pycA – Pyruvate carboxylase subunit A, Pseudomonas putida

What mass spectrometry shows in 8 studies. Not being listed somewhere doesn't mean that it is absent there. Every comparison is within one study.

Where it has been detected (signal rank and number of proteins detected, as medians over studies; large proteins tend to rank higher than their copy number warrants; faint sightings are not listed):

• cultured cells — no. 150 of 2100 (8 studies, middle half 89 to 230)

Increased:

• CRISPRi PP_0368+PP_0751+PP_0812 vs control strain [Pseudomonas putida KT2440 CRISPRi strains engineered for isoprenol production]: 1.6× (n=3)
• CRISPRi PP_0368+PP_0751+PP_0813 vs control strain [Pseudomonas putida KT2440 CRISPRi strains engineered for isoprenol production]: 1.7× (n=3)
• CRISPRi PP_0368+PP_0751+PP_4189 vs control strain [Pseudomonas putida KT2440 CRISPRi strains engineered for isoprenol production]: 1.6× (n=3)
• CRISPRi PP_0751+PP_0814+PP_4189 vs control strain [Pseudomonas putida KT2440 CRISPRi strains engineered for isoprenol production]: 2× (n=3); this study has 5 more such comparisons

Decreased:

• CRISPRi PP_0368+PP_0812+PP_0814 vs control strain [Pseudomonas putida KT2440 CRISPRi strains engineered for isoprenol production]: 1.7× (n=3)
• CRISPRi PP_0813+PP_0814+PP_0815 vs control strain [Pseudomonas putida KT2440 CRISPRi strains engineered for isoprenol production]: 1.5× (n=3)
• acetate vs glucose as sole carbon source [rhamnolipid-producing Pseudomonas putida JAG1 (KT2440 derivative) cells grown in M9 mineral medium]: 4.6× (n=5)